Title: Hex3Cer 42:1;O2

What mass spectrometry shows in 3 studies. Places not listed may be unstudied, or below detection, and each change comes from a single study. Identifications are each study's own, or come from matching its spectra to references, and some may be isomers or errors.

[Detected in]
MIA PaCa-2 cells (Homo sapiens) [1 study]
kidney (Mus musculus) [1 study]
liver (Mus musculus) [1 study]